# Ctdp1 (RNA polymerase II subunit A C-terminal domain phosphatase), Mus musculus [Q7TSG2]

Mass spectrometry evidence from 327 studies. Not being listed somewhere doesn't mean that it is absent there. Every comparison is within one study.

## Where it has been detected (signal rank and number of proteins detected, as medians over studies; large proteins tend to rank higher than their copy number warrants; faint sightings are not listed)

  ML-1 cells; rank 810 of 7000 (1 study)
  E0771 cells; rank 850 of 6000 (1 study)
  activated CD4+ T cells; rank 920 of 4600 (2 studies)
  embryo head; rank 1300 of 7400 (1 study)
  liver sinusoidal endothelial cells; rank 1200 of 6500 (1 study)
  naive CD4+ T cells; rank 980 of 4200 (2 studies, 700 to 1300)
  blood progenitor cells; rank 1500 of 8300 (1 study)
  spleen B cells; rank 1300 of 5900 (2 studies, 1300 to 1400)
  B cells; rank 1400 of 6000 (3 studies, 860 to 2100)
  Th2 cells; rank 1600 of 7200 (2 studies, 1100 to 2100)
  preCFU-E bone marrow progenitors; rank 1300 of 4400 (1 study)
  naive CD8+ T cells; rank 1400 of 4700 (2 studies, 1300 to 1400)
  activated B cells; rank 1700 of 7800 (2 studies, 1500 to 1900)
  MH22a cells; rank 1700 of 6300 (1 study)
  AML cells; rank 1600 of 5600 (1 study)
  preMegE bone marrow progenitors; rank 1400 of 4200 (1 study)
  activated splenocytes; rank 1500 of 5000 (1 study)
  immortalized bone marrow-derived macrophages; rank 1600 of 5100 (3 studies, 1500 to 2500)
  pluripotent stem cells; rank 1800 of 7000 (1 study)
  spermatogonia; rank 1700 of 5900 (2 studies, 1500 to 1900)
  induced regulatory T cells; rank 1400 of 3800 (1 study)
  bone marrow pro/pre-B cells; rank 1500 of 4200 (1 study)
  lineage-negative bone marrow cells; rank 1500 of 4000 (1 study)
  somites; rank 2000 of 7500 (1 study)
  spleen T cells; rank 1400 of 3300 (1 study)
  neuroblastoma tumor; rank 2200 of 8200 (2 studies, 2100 to 2200)
  posterior presomitic mesoderm; rank 2100 of 7400 (1 study)
  CGR8 cells; rank 1900 of 6000 (1 study)
  cortical projection neurons; rank 920 of 1400 (1 study)
  anterior presomitic mesoderm; rank 2100 of 7500 (1 study)
  liver endothelial cells; rank 1600 of 4100 (1 study)
  embryo; rank 1900 of 5700 (1 study)
  CD8+ T cells; rank 2100 of 6500 (14 studies, middle half 1700 to 2400)
  head; rank 2000 of 5800 (1 study)
  CD4+ T cells; rank 2200 of 7100 (7 studies, 1500 to 3500)
  pericytes; rank 1800 of 5000 (1 study)
  CLU177 cells; rank 1700 of 4100 (1 study)
  T cells; rank 2100 of 6100 (3 studies, 2100 to 2400)
  Ba/F3 cells; rank 1900 of 4900 (3 studies, 1600 to 2400)
  embryonic stem cells; rank 1900 of 5000 (24 studies, middle half 1600 to 2500)
  glomeruli; rank 2700 of 9700 (1 study)
  LLC cells; rank 2000 of 5500 (1 study)
  NCU10K cells; rank 1600 of 3600 (1 study)
  cortical neurons; rank 2200 of 6200 (4 studies, 1800 to 4500)
  BMA3.1A7 cells; rank 2000 of 5500 (1 study)
  lung tumor-derived cells; rank 1200 of 1800 (1 study)
  B16-F10 cells; rank 2400 of 7400 (1 study)
  Th17 cells; rank 2200 of 6000 (1 study)
  gastruloids; rank 2000 of 5000 (1 study)
  cortical neurons (Mus musculus with West Nile virus); rank 2000 of 4800 (1 study)
  spermatocytes; rank 2400 of 7000 (1 study)
  small intestine; rank 2000 of 5200 (1 study)
  MutuDC cells; rank 2300 of 6400 (1 study)
  embryonic fibroblasts; rank 2400 of 6400 (19 studies, middle half 2100 to 3200)
  muscle satellite cells; rank 1500 of 2700 (1 study)
  midbrain; rank 2200 of 5100 (1 study)
  thymus; rank 2700 of 7800 (3 studies, 1100 to 3100)
  kidney glomerulus; rank 2800 of 8800 (1 study)
  cytotoxic T cells; rank 2500 of 6600 (5 studies, 1900 to 2700)
  bone marrow-derived macrophages; rank 2400 of 6200 (7 studies, 1700 to 3600)
  natural killer cells; rank 2100 of 4600 (2 studies, 1500 to 2600)
  spleen; rank 2600 of 7000 (10 studies, middle half 2000 to 3600)
  lymph node T cells; rank 2600 of 7000 (1 study)
  blastocyst; rank 2100 of 4400 (3 studies, 1900 to 2600)
  bone marrow monocytes; rank 2000 of 4100 (1 study)
  neural stem cells; rank 2500 of 6000 (2 studies, 2200 to 2800)
  large intestine; rank 2700 of 7300 (1 study)
  kidney medullary cells; rank 2100 of 4200 (1 study)
  NIH-3T3 cells; rank 2600 of 6200 (4 studies, 2200 to 3100)
  primary neurons; rank 3200 of 9200 (1 study)
  C2C12 cells; rank 2600 of 6100 (2 studies, 2200 to 3000)
  marginal zone B cells; rank 2300 of 4900 (1 study)
  splenic marginal zone B cells; rank 2300 of 4900 (1 study)
  bone marrow inflammatory monocytes; rank 2700 of 6700 (1 study)
  KPK cells; rank 2000 of 3700 (1 study)
  iKras PDAC cells; rank 2400 of 5100 (1 study)
  bone marrow; rank 3000 of 7600 (2 studies, 2300 to 3700)
  retinal progenitor cells; rank 2400 of 4700 (1 study)
  IMG microglial cells; rank 3100 of 7700 (2 studies, 2700 to 3400)
  glomerular endothelial cells; rank 2200 of 4000 (1 study)
  spinal cord; rank 2900 of 6900 (1 study)
  Hoxb8-FL cells; rank 1800 of 2600 (1 study)
  lung; rank 3000 of 6800 (10 studies, middle half 2500 to 3200)
  lung neutrophils; rank 2300 of 4200 (1 study)
  embryonic cerebral cortex; rank 2800 of 6200 (2 studies, 2700 to 2900)
  mIMCD-3 cells; rank 2600 of 5100 (2 studies, 1700 to 3400)
  glomerulus; rank 2900 of 6300 (3 studies, 2000 to 4800)
  spinal cord stem cell cultures; rank 2600 of 4900 (1 study)
  retina; rank 2600 of 4800 (7 studies, 1400 to 4000)
  kidney; rank 3100 of 6800 (5 studies, 2200 to 5100)
  spinal cord macrophages; rank 3400 of 8400 (1 study)
  microglia; rank 3100 of 7000 (5 studies, 2300 to 5000)
  hematopoietic progenitor cells; rank 3000 of 6600 (1 study)
  neocortex; rank 2700 of 5100 (1 study)
  primary myoblasts; rank 2900 of 6000 (1 study)
  intestinal crypts; rank 2400 of 4100 (1 study)
  nucleus accumbens; rank 2800 of 5400 (1 study)
  fibroblasts; rank 3000 of 6400 (2 studies, 2500 to 3600)
  forebrain excitatory neurons; rank 2600 of 4700 (1 study)
  colon epithelial cells; rank 3200 of 6800 (3 studies, 2100 to 3300)
  ovary; rank 3200 of 6900 (2 studies, 3000 to 3400)
  mast cells; rank 3100 of 6600 (1 study)
  cardiac outflow tract; rank 3100 of 6200 (1 study)
  sublingual gland; rank 2400 of 3900 (1 study)
  round spermatids; rank 3100 of 6100 (2 studies, 2600 to 3500)
  blood basophils; rank 2400 of 3700 (1 study)
  peritoneal mast cells; rank 2700 of 4700 (1 study)
  small cell lung cancer cells; rank 3000 of 5700 (1 study)
  lung tumor; rank 2800 of 5000 (2 studies, 2600 to 3000)
  muscle stem cells; rank 3000 of 5900 (2 studies, 2400 to 3700)
  N9 microglia; rank 3200 of 6300 (1 study)
  olfactory bulb; rank 2900 of 5200 (2 studies, 2000 to 3700)
  pancreatic cancer organoids; rank 2800 of 5100 (1 study)
  pancreatic islets; rank 3700 of 8400 (3 studies, 2400 to 3800)
  osteoclasts; rank 2300 of 3400 (1 study)
  blood myeloid cells; rank 3100 of 6000 (1 study)
  dorsal root ganglion; rank 3800 of 8800 (2 studies, 2800 to 4700)
  cancer-associated fibroblasts; rank 3000 of 5500 (1 study)
  testis; rank 3400 of 7200 (5 studies, 2100 to 4000)
  inhibitory forebrain neurons; rank 2500 of 3800 (1 study)
  Hoxb8 progenitor cells; rank 2800 of 4800 (1 study)
  stomach; rank 3600 of 7700 (2 studies, 3300 to 3800)
  alveolar type 2 cells; rank 2500 of 3700 (1 study)
  RAW264.7 cells; rank 3000 of 5300 (3 studies, 2500 to 3200)
  neural retina; rank 3200 of 6200 (2 studies, 3100 to 3400)
  skin fibroblasts; rank 3000 of 5400 (1 study)
  gonadal adipose tissue; rank 3300 of 6400 (1 study)
  BV-2 cells; rank 3200 of 6200 (3 studies, 1900 to 4000)
  femur; rank 3300 of 6200 (1 study)
  bone marrow neutrophils; rank 2700 of 4200 (1 study)
  peritoneal exudate cells; rank 2900 of 4700 (1 study)
  GT1-7 cells; rank 2600 of 3700 (1 study)
  peritoneal macrophages; rank 3500 of 6800 (1 study)
  tenocytes; rank 3400 of 6200 (1 study)
  lung adenocarcinoma cells; rank 3200 of 5500 (1 study)
  spinal cord neural stem cells; rank 3200 of 5400 (1 study)
  striatum; rank 3500 of 6500 (3 studies, 2300 to 4100)
  NSC-34 cells; rank 3500 of 6300 (1 study)
  intestine; rank 3900 of 7800 (2 studies, 3200 to 4500)
  astrocytes; rank 3600 of 6800 (2 studies, 3300 to 3900)
  pelvis; rank 3400 of 6100 (1 study)
  LM3 cells; rank 3400 of 5800 (1 study)
  forearm bone; rank 3500 of 6400 (1 study)
  preosteoclasts; rank 3300 of 5600 (1 study)
  cultured hippocampal neurons; rank 3000 of 4400 (1 study)
  paw skin; rank 3700 of 6900 (2 studies, 3600 to 3800)
  cultured microglia; rank 3800 of 7000 (1 study)
  γδT17 cells; rank 3500 of 6100 (1 study)
  MEF cells; rank 3200 of 5100 (1 study)
  colon; rank 4300 of 8800 (3 studies, 3600 to 4900)
  subcutaneous white adipose tissue; rank 3900 of 7100 (2 studies, 3200 to 4500)
  hippocampus; rank 4000 of 7300 (5 studies, 2300 to 4600)
  splenic red pulp macrophages; rank 3800 of 6400 (1 study)
  distal colon; rank 3700 of 6000 (1 study)
  epididymal white adipose tissue; rank 4000 of 6700 (2 studies, 3100 to 4800)
  soleus muscle; rank 3300 of 4800 (1 study)
  podocytes; rank 4100 of 7400 (1 study)
  heart; rank 4000 of 6800 (2 studies, 3900 to 4100)
  J774A.1 cells; rank 3700 of 5900 (1 study)
  lung fibroblasts; rank 4100 of 7100 (1 study)
  calvarial osteoblasts; rank 3400 of 4800 (1 study)
  proximal colon; rank 3700 of 5900 (1 study)
  liver; rank 4000 of 6700 (20 studies, middle half 3900 to 4600)
  ileum; rank 3800 of 6100 (1 study)
  hepatoma cells; rank 4600 of 8600 (1 study)
  cerebellum; rank 4000 of 6700 (4 studies, 3400 to 4700)
  Hepa 1-6 cells; rank 3900 of 6100 (2 studies, 3000 to 4900)
  brain endothelial cells; rank 4000 of 6400 (2 studies, 3400 to 4600)
  MIN6 cells; rank 4600 of 8300 (1 study)
  Neuro-2a cells; rank 4300 of 7200 (2 studies, 4200 to 4400)
  hippocampal neurons; rank 4300 of 7300 (2 studies, 3600 to 5100)
  brain; rank 4400 of 7400 (9 studies, middle half 3800 to 4400)
  thalamus; rank 4800 of 8800 (1 study)
  pancreatic cancer cells; rank 4400 of 7100 (1 study)
  diaphragm; rank 4100 of 6100 (1 study)
  thoracic aorta; rank 4700 of 7900 (1 study)
  cerebral cortex; rank 4300 of 6700 (4 studies, 4100 to 4700)
  mini-oocytes; rank 4200 of 6000 (1 study)
  gonadal white adipocytes; rank 4700 of 7600 (1 study)
  brown adipose tissue; rank 4400 of 6600 (2 studies, 3500 to 5300)
  skeletal muscle; rank 4800 of 7500 (2 studies, 4000 to 5600)
  forebrain; rank 4900 of 7600 (1 study)
  visceral adipose tissue; rank 5300 of 8700 (1 study)
  subcutaneous adipose tissue; rank 5400 of 8700 (1 study)
  pancreas; rank 5500 of 7900 (1 study)

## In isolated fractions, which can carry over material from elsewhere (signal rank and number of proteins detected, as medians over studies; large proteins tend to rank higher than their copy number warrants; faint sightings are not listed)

  early differentiated embryonic stem cells, chromatin; rank 1100 of 4200 (1 study)
  bone marrow, cytoplasm; rank 1500 of 7300 (1 study)
  embryonic stem cells, chromatin; rank 1300 of 5700 (2 studies, 930 to 1700)
  brain endothelial cells, extracellular vesicles; rank 1300 of 4900 (1 study)
  C2C12 cells, cytoplasm; rank 2000 of 6900 (1 study)

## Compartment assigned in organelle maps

  cytoplasm; liver
  cytosol; RAW264.7 cells

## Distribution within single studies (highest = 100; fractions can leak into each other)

  thymus 100, spleen 64, lung 8
  blastocyst 100, morula 69, 8-cell embryo 54, 4-cell embryo 53, down to MII oocytes 34
  microglia 100, BV-2 cells 32, cultured microglia 27
  spleen 100, small intestine 95, bone marrow 82, large intestine 71, down to brain 38
  fractions of neural stem cells: cytosol 100, whole 58, nucleus 19

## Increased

  blastocysts from C57BL/6J female x PWK/PhJ male mice, cultured in vitro from 8-cell embryos vs full-grown oocytes of C57BL/6J female mice; blastocyst vs full-grown oocyte: quantified only in Blastocyst (n=2)
  20,000×g organelle pellet of bone marrow-derived macrophages from mice; Spg11 knockout vs wild type, both after LPS priming and intracellular LPS: 1.5-fold (n=4)
  liver of mice; advanced NASH (fibrotic) vs normal: 1.6-fold (n=8)
  allograft tumors of mouse melanoma cells grown in C57BL/6 mice; Ndufs4 knockout vs non-targeting control: 1.4-fold (n=4)
  right ventricle of adult mice; chronic hypoxia vs standard chow diet (normoxia): 2-fold (n=4)

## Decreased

  EpCAM+ colonic epithelial cells sorted from distal colon of C57BL/6 mice; CRM12 C. rodentium-attached cells (6 dpi) vs uninfected: 1.6-fold (n=3)
  mouse embryonic fibroblasts and early iPSC colonies during reprogramming with Yamanaka factors; CYLD-deficient vs wild-type, day 3 of reprogramming: 1.7-fold (n=3)
  mouse embryonic fibroblasts and early iPSC colonies during reprogramming with Yamanaka factors; CYLD-deficient vs wild-type, day 4 of reprogramming: 1.6-fold (n=3)
  immortalized bone-marrow-derived macrophages from mice; extracellular Kdo2-lipid A (1 ng/mL, 24 h) vs untreated: 1.6-fold (n=3)
  immortalized bone-marrow-derived macrophages from mice; transfected Kdo2-lipid A (1 ng/mL, 24 h) vs untreated: 1.7-fold (n=3)
  immortalized bone-marrow-derived macrophages from mice; Pam3CSK4 priming then transfected Kdo2-lipid A vs untreated: 2.1-fold (n=3)
  immortalized bone-marrow-derived macrophages from mice; Pam3CSK4 priming then transfected lipid IVa vs untreated: 2.2-fold (n=3)
  immortalized mouse macrophages (wild type); LPS (6 h) vs untreated: 2.1-fold (n=3)
  immortalized mouse macrophages (wild type); LPS (24 h) vs untreated: 1.5-fold (n=3)
  immortalized mouse macrophages with CRISPR MARCKS knockout; LPS (6 h) vs untreated, in MARCKS knockout cells: 1.9-fold (n=3)
  immortalized mouse macrophages with CRISPR MARCKS knockout; LPS (24 h) vs untreated, in MARCKS knockout cells: 1.6-fold (n=3)
  kidney of C57BL/6J mice; 4 weeks vs 1 week of age: 1.6-fold (n=10)
  oocytes isolated from mouse ovaries; postnatal day 5 vs day 2: 2.5-fold (n=6)
  oocytes isolated from mouse ovaries; postnatal day 15 vs day 10: 1.7-fold (n=6)

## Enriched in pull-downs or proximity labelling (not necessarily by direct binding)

  immunoprecipitates from mouse DPY30-mAID embryonic stem cells; anti-RNAPII pull-down vs IgG control, DMSO-treated cells: 26-fold (n=3)
  immunoprecipitates from mouse DPY30-mAID embryonic stem cells; anti-RNAPII pull-down vs IgG control, auxin-treated cells (8 h): 25-fold (n=3)

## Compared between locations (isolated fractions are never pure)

  Mus musculus; cerebellum vs frontal cortex: 1.6-fold higher (n=8)
  Mus musculus nuclear extract; kidney vs liver, ZT10: 1.6-fold higher (n=3)
  Mus musculus nuclear extract; lung vs liver, ZT7: 2.1-fold higher (n=3)
  Mus musculus nuclear extract; lung vs liver, ZT10: 1.7-fold higher (n=3)
  Mus musculus; mesangial cells vs endothelial cells: 1.6-fold lower (n=5)
  mouse neural stem cells; nucleus vs whole cell input: 2.9-fold lower (n=4)
  mouse neural stem cells; nucleus vs cytosol: 5.1-fold lower (n=4)
  Mus musculus; podocytes vs endothelial cells: 1.6-fold lower (n=5)

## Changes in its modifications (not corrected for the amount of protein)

  S459 phosphorylation (Q7TSG2): mouse embryonic stem cells grown in SILAC medium; etoposide (0.5 µM, 4 h) vs untreated: 1.5-fold lower (n=2)
  S730 phosphorylation (Q7TSG2): mouse Ba/F3 pro-B cells expressing JAK2; JAK2 V617F vs wild-type JAK2, both untreated: 1.6-fold lower (n=4)
  S730 phosphorylation (Q7TSG2): mouse Ba/F3 cells expressing FLT3-ITD with the insertion in the juxtamembrane domain; quizartinib (24 h) vs untreated: 2-fold higher (n=4)
  S814 phosphorylation (Q7TSG2): mouse Ba/F3 pro-B cells expressing JAK2; ruxolitinib and EPO vs EPO alone, wild-type JAK2: quantified only in WT RUX+EPO (n=4)
  S814 phosphorylation (UID19561): Xrcc5 (Ku80) knockout mouse IB10 embryonic stem cells; 1 Gy X-rays vs unirradiated, 0.5 h after irradiation, in Xrcc5 (Ku80) knockout cells: 2.8-fold higher (n=4)
  S830 phosphorylation (Q7TSG2): mouse Ba/F3 pro-B cells expressing JAK2 V617F; Ybx1 shRNA knockdown vs non-targeting shRNA: 2.6-fold lower (n=4)
  S830 phosphorylation (Q7TSG2): ULK1/ULK2 double knockout mouse embryonic fibroblasts; HBSS starvation (1 h) vs fed DMEM, in ULK1-re-expressing cells: 5.2-fold lower (n=5)
  S860 phosphorylation (Q7TSG2): mouse Ba/F3 pro-B cells expressing JAK2; ruxolitinib and EPO vs EPO alone, wild-type JAK2: 2-fold higher (n=4)
  S863 phosphorylation (Q7TSG2): mouse Ba/F3 pro-B cells expressing JAK2; ruxolitinib and EPO vs EPO alone, wild-type JAK2: 2-fold higher (n=4)
  S902 phosphorylation (Q7TSG2): mouse embryonic stem cells grown in SILAC medium; cisplatin (5 µM, 4 h) vs untreated: 2-fold higher (n=6)
  S902 phosphorylation (Q7TSG2): mouse embryonic stem cells grown in SILAC medium; etoposide (0.5 µM, 4 h) vs untreated: 2.5-fold higher (n=2)